TVAG_169060 (Cdc42 homolog, putative) in Trichomonas vaginalis

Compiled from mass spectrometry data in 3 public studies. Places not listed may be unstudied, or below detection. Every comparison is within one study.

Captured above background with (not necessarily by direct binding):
• anti-HA pull-downs from Trichomonas vaginalis T1 cells; HA-Mmm1b pull-down vs wild-type control pull-down: 4.7× (n=3)
• anti-HA pull-downs from hydrogenosomes of Trichomonas vaginalis cultured cells; TvTom40-2-HA pull-down vs wild-type control, crosslinked: 2.7× (n=4)
• anti-HA pull-downs from isolated hydrogenosomes of Trichomonas vaginalis; HA-tagged TVAG_061900 pull-down vs untagged parent strain: 5.6× (n=3)